# hpt, Hypoxanthine phosphoribosyltransferase in Staphylococcus aureus [A0A0H2XGC3]

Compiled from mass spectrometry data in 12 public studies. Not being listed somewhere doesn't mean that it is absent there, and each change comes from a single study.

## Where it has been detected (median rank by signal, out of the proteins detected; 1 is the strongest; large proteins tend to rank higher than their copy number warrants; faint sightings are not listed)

- cultured cells [#330 of 1300 (12 studies, middle half 260 to 370)]

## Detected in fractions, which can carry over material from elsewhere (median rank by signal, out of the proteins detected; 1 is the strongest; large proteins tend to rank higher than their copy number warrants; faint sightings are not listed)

- cultured cells, culture medium [#340 of 1400 (1 study)]

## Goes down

- nanopillar surface NW-850-5 vs smooth titanium control surface [Staphylococcus aureus Newman cells recovered from titanium discs after 24 h]: 1.5× (n=3)
- vancomycin (8 µg/mL, 30 min) vs untreated [cultures of vancomycin-intermediate Staphylococcus aureus strain JKD6008 grown in Mueller-Hinton medium]: 2.3× (n=3)
- 6 h vs 3 h of growth [secreted proteins from Staphylococcus aureus USA300 LAC cultures grown in TSB]: 1.6× (n=4)
- growth on bovine serum vs growth on BHI [Staphylococcus aureus JE2 (MRSA) cultures grown on agar]: 1.8× (n=5)
- growth in milk vs growth on BHI [Staphylococcus aureus JE2 (MRSA) cultures grown on agar]: 2.4× (n=5)